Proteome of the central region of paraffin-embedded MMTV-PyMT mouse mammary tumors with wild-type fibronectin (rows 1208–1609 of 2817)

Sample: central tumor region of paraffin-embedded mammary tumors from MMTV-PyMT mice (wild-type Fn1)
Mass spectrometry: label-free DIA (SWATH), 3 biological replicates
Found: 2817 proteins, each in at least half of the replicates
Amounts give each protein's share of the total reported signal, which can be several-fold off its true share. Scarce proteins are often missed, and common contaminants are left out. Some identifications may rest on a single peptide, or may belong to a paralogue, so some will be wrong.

Aldh3a2 — 50 ppm
gag — 50 ppm, detected in 2 of 3
Copb2 — 50 ppm
Igha — 50 ppm
Pfas — 50 ppm
Cpne3 — 50 ppm
Cdc5l — 50 ppm
Ap2m1 — 50 ppm
Coro1a — 50 ppm
Imp3 — 50 ppm
Gpd1 — 50 ppm, detected in 2 of 3
Akr1b10 — 50 ppm
Khdrbs3 — 50 ppm, detected in 2 of 3
Pcyox1 — 50 ppm
Coasy — 50 ppm
Idh3g — 50 ppm
Irf2bp2 — 49 ppm
Ubap2l — 49 ppm
Ccdc47 — 49 ppm
Srsf10 — 49 ppm
Aldh4a1 — 49 ppm
Nid1 — 49 ppm
Drg1 — 49 ppm
Twf1 — 49 ppm
Impdh2 — 49 ppm
Hars1 — 49 ppm
Hprt1 — 49 ppm
Afg3l2 — 49 ppm
Sod2 — 49 ppm
Uba2 — 49 ppm
Tomm34 — 49 ppm
Smarcb1 — 49 ppm
Nmt1 — 49 ppm
Apip — 49 ppm
Ddx19a — 49 ppm
Magt1 — 49 ppm
Ces1 — 48 ppm, detected in 2 of 3
Ctbp2 — 48 ppm
Ncln — 48 ppm
Chd4 — 48 ppm
Suclg2 — 48 ppm
Tln1 — 48 ppm
Adar — 48 ppm, detected in 2 of 3
Tgm2 — 48 ppm
Ptms — 48 ppm, detected in 2 of 3
Gmds — 48 ppm
Cnn2/Cnn3 — 48 ppm
Ppil1 — 48 ppm
Scgb1b27 — 48 ppm
Eprs1 — 48 ppm
Pld3 — 48 ppm
Lsm2 — 48 ppm
Eif1a — 48 ppm
Tmem33 — 47 ppm
Stt3b — 47 ppm
Col5a1 — 47 ppm
Polb — 47 ppm
Ppt1 — 47 ppm
Ccar1 — 47 ppm
Blvra — 47 ppm
Wbp2 — 47 ppm
Pros1 — 46 ppm
Lypla2 — 46 ppm
Eif3j1/Eif3j2 — 46 ppm
Dnaja1 — 46 ppm
Pnp — 46 ppm
Dop1b — 46 ppm, detected in 2 of 3
Pnkp — 46 ppm
Map2k1 — 46 ppm
Picalm — 46 ppm
Hnrnph2 — 46 ppm
Pigr — 46 ppm, detected in 2 of 3
Ddx42 — 46 ppm
Tinagl1 — 46 ppm
Fip1l1 — 46 ppm
Ostf1 — 46 ppm
Lzic — 46 ppm
Glg1 — 46 ppm
Vbp1 — 46 ppm
Oat — 46 ppm
Dhrs1 — 46 ppm
Apoa4 — 45 ppm
C1qb — 45 ppm
Ccdc124 — 45 ppm
Mtch2 — 45 ppm
Pmm1/Pmm2 — 45 ppm
Ptma — 45 ppm
Ndufb10 — 45 ppm
Ntmt1 — 45 ppm, detected in 2 of 3
Eml2 — 45 ppm
Immt — 45 ppm
Pdcl3 — 45 ppm
Stoml2 — 45 ppm
Rars1 — 45 ppm
Psmb10 — 45 ppm
Aldh9a1 — 45 ppm
Map4 — 45 ppm
Cryl1 — 44 ppm
Gspt1 — 44 ppm
Csde1 — 44 ppm
Znf593 — 44 ppm
Man2b1 — 44 ppm
Psmb9 — 44 ppm
Cd44 — 44 ppm
Smarcc1/Smarcc2 — 44 ppm
Mylk — 44 ppm
Fetub — 44 ppm
Acy1 — 44 ppm
Pdcd6ip — 44 ppm
Dcakd — 44 ppm
Galk1 — 44 ppm
Emc7 — 44 ppm
Smu1 — 44 ppm
Ighm — 44 ppm
Atxn10 — 44 ppm, detected in 2 of 3
Irf2bpl — 44 ppm
Ifi30 — 44 ppm
Pex14 — 44 ppm
Atad3a — 44 ppm
Sf3b6 — 44 ppm
Uchl5 — 44 ppm
Tmed7 — 44 ppm
Rcn3 — 43 ppm
Brix1 — 43 ppm
Shmt1 — 43 ppm
Nutf2 — 43 ppm
Gstz1 — 43 ppm
Nampt — 43 ppm
Dkc1 — 43 ppm, detected in 2 of 3
Mcm5 — 43 ppm, detected in 2 of 3
Ctnnd1 — 43 ppm
Mapre1 — 43 ppm
Chmp1b2 — 43 ppm
Pon2 — 43 ppm
Echdc2 — 43 ppm
Stk26/Stk24 — 43 ppm
Smarca5 — 43 ppm
Decr1 — 43 ppm
Lamc1 — 43 ppm
Myo1c — 43 ppm
Cisd1 — 42 ppm
Srrm1 — 42 ppm
Snx1 — 42 ppm
Chp1 — 42 ppm
Gars1 — 42 ppm
Cisd2 — 42 ppm
Mcam — 42 ppm
Chmp3 — 42 ppm
Pycr3 — 42 ppm
Idi1 — 42 ppm
Ermp1 — 42 ppm
Ndufa2 — 42 ppm
Ndufs8 — 42 ppm
Dnajc9 — 42 ppm
Aldh6a1 — 42 ppm
Bcl7c — 42 ppm
Ptrh2 — 42 ppm
Hs2st1 — 42 ppm
Rbpms — 42 ppm
Ttll12 — 42 ppm
Apod — 42 ppm
Hint2 — 42 ppm
Ndufa7 — 41 ppm
Mesd — 41 ppm
Tars1 — 41 ppm
Ccar2 — 41 ppm
Mrps23 — 41 ppm
Hmgn5 — 41 ppm
Cox5a — 41 ppm
Supt4h1a/Supt4h1b — 41 ppm
Cpsf7 — 41 ppm
Rnmt — 41 ppm
Samm50 — 41 ppm
Map3k9 — 41 ppm
C4b — 41 ppm
Eif3k — 41 ppm
Mrps34 — 41 ppm
Umps — 41 ppm
Tubb2a/Tubb2b — 41 ppm
Acaca — 41 ppm
Mogs — 41 ppm
Tial1 — 40 ppm
Tjp2 — 40 ppm
Trappc5 — 40 ppm
Ada — 40 ppm
Gpx3 — 40 ppm
Gaa — 40 ppm
Sar1b — 40 ppm
Ap3b1 — 40 ppm
Cfb — 40 ppm
Morf4l2 — 40 ppm
Hpcal1 — 40 ppm
Tle6 — 40 ppm
Eppk1 — 40 ppm
Cggbp1 — 40 ppm
Arfgap2 — 40 ppm
Ythdf1/Ythdf3 — 40 ppm
Gna11/Gnaq/Gna14 — 40 ppm
Acat2 — 40 ppm
Crybg1 — 40 ppm
Cox7a2 — 40 ppm
Abce1 — 40 ppm
Acadvl — 40 ppm
Tollip — 40 ppm
Tm9sf3 — 39 ppm
Grb2 — 39 ppm
Echdc1 — 39 ppm
Plbd2 — 39 ppm
Lin7c — 39 ppm
Necap2 — 39 ppm
Hspa4l/Hspa4/Hsph1 — 39 ppm
Nhp2 — 39 ppm
Rab8a — 39 ppm
Palld — 39 ppm
Sec61a1 — 39 ppm
Sdc4 — 39 ppm, detected in 2 of 3
Sun2 — 39 ppm
Hsph1 — 39 ppm
Nt5c — 39 ppm
Abcf1 — 39 ppm
Jup — 39 ppm
Idh3b — 39 ppm
Cul3 — 39 ppm
Eif3h — 39 ppm, detected in 2 of 3
Vcan — 39 ppm
Ddx46 — 39 ppm
Psmd5 — 39 ppm
Ctsc — 39 ppm
Comt — 39 ppm
Cltb — 39 ppm, detected in 2 of 3
Chlsn — 38 ppm
Pgm2 — 38 ppm
Sfxn3 — 38 ppm
F13a1 — 38 ppm, detected in 2 of 3
Bdh1 — 38 ppm
Psmd9 — 38 ppm
Rfc5 — 38 ppm
Cops8 — 38 ppm
Pak3/Pak2 — 38 ppm
Dad1 — 38 ppm
Smarcd2 — 38 ppm
Smurf1 — 38 ppm, detected in 2 of 3
Gnas — 38 ppm
Lamb1 — 38 ppm
Rcn2 — 38 ppm
Hnrnpul1 — 38 ppm
Fubp3 — 38 ppm
Yars1 — 38 ppm
Upf1 — 38 ppm
Gsta3 — 38 ppm, detected in 2 of 3
Smc1a — 38 ppm
Dhodh — 37 ppm
Pls3 — 37 ppm
Anp32e — 37 ppm
Sptbn1 — 37 ppm
Npepps — 37 ppm
Zc3h15 — 37 ppm
Copz1 — 37 ppm
Pcyox1l — 37 ppm
Vtn — 37 ppm
Uggt1 — 37 ppm
Smndc1 — 37 ppm
Sdha — 37 ppm
Timm13 — 37 ppm
Gstt3 — 37 ppm
Qki — 37 ppm
Timm50 — 37 ppm, detected in 2 of 3
Ehd1 — 37 ppm
Bhlha15 — 37 ppm
Phpt1 — 36 ppm
D17H6S56E-5 — 36 ppm
Tfam — 36 ppm
Spp1 — 36 ppm
Clic4 — 36 ppm
Ndufa12 — 36 ppm
Padi2 — 36 ppm
Ambp — 36 ppm
Chmp2b — 36 ppm
Cfl2 — 36 ppm
Slc25a24 — 36 ppm
Crabp2 — 36 ppm, detected in 2 of 3
Gatd3 — 36 ppm
Snrnp40 — 36 ppm
Ublcp1 — 36 ppm
Dhrs4 — 36 ppm
Mcm3 — 35 ppm
Nomo1 — 35 ppm
Txnrd1 — 35 ppm
Rab8b — 35 ppm
Psmd1 — 35 ppm
Hspg2 — 35 ppm
Dync1li1 — 35 ppm
Ptbp3 — 35 ppm
Mrps17 — 35 ppm
Trmt112 — 35 ppm
Snx5 — 35 ppm
Cfap20 — 35 ppm
Rwdd1 — 35 ppm
Itih2 — 35 ppm
Bag6 — 35 ppm, detected in 2 of 3
Pdlim7 — 35 ppm
Kpna3 — 35 ppm, detected in 2 of 3
Cdk1 — 35 ppm
Prpf8 — 35 ppm
Poglut1 — 35 ppm
Chmp1b1 — 35 ppm
St14 — 35 ppm
Cd14 — 35 ppm
Eif5 — 35 ppm
Hddc2 — 34 ppm
Pigq — 34 ppm, detected in 2 of 3
Xpnpep1 — 34 ppm
Prrc1 — 34 ppm
S100a10 — 34 ppm
Rangap1 — 34 ppm, detected in 2 of 3
Creb1 — 34 ppm
Serpina3n — 34 ppm
G3bp2 — 34 ppm
Fscn1 — 34 ppm, detected in 2 of 3
Rab27a — 34 ppm
Fkbp9 — 34 ppm
Eif4g1 — 34 ppm
Pck2 — 34 ppm
Phf20l1 — 34 ppm, detected in 2 of 3
Sf3a2 — 34 ppm
Mrpl40 — 34 ppm
Srpra — 34 ppm
Pabpc4 — 34 ppm
Atp6v1b2/Atp6v1b1 — 34 ppm
Ppp1r12a — 34 ppm
Top2b — 34 ppm
Kctd12 — 33 ppm
Sparc — 33 ppm
Dnajc1 — 33 ppm
Itih3 — 33 ppm
Psmd12 — 33 ppm
Gstm5 — 33 ppm
Mtpn — 33 ppm
Ybx3 — 33 ppm
Npm3 — 33 ppm
Actl6a — 33 ppm
Ace — 33 ppm
Atp2a2 — 33 ppm
Cavin1 — 33 ppm
Mrpl12 — 33 ppm
Cops5 — 33 ppm
Tiprl — 33 ppm
Ogdh — 33 ppm
Nme3 — 33 ppm
Cstf2 — 33 ppm, detected in 2 of 3
Ap1m1/Ap1m2 — 33 ppm
Vps4a — 33 ppm
Ighg3 — 33 ppm
Bud31 — 33 ppm
Gng5 — 33 ppm
Rhog — 33 ppm
Wbp11 — 33 ppm
Ranbp3 — 33 ppm
Dnajb11 — 33 ppm
Mrpl17 — 33 ppm
Hmgn2 — 33 ppm
Ctnnb1 — 33 ppm
Morf4l1 — 33 ppm
Nmi — 33 ppm
Psmd6 — 33 ppm
Rbbp7 — 32 ppm
Acaa1a — 32 ppm
Tmem109 — 32 ppm
Cbr3 — 32 ppm
Mecp2 — 32 ppm
Tomm40 — 32 ppm
Rab5a — 32 ppm
Fyttd1 — 32 ppm
Ndufb5 — 32 ppm
Creld2 — 32 ppm, detected in 2 of 3
Pym1 — 32 ppm
Fbln2 — 32 ppm
Eloc — 32 ppm
Ndufs7 — 32 ppm
Cnpy4 — 32 ppm
Brd4 — 32 ppm
Sptbn2 — 32 ppm
Glb1 — 32 ppm
Hdhd2 — 32 ppm
Nup35 — 32 ppm
Bcat2 — 32 ppm, detected in 2 of 3
Mcm2 — 32 ppm, detected in 2 of 3
Luc7l3 — 32 ppm
Sephs1 — 32 ppm
Dnmt1 — 32 ppm
Lpp — 31 ppm
Ufd1 — 31 ppm
Pofut2 — 31 ppm, detected in 2 of 3
Supt6h — 31 ppm
Rhox4a — 31 ppm
Dsp — 31 ppm, detected in 2 of 3
Dnm1l — 31 ppm
Smarca4 — 31 ppm
Rnf169 — 31 ppm
Prpf3 — 31 ppm
Aebp1 — 31 ppm
Pnpo — 31 ppm, detected in 2 of 3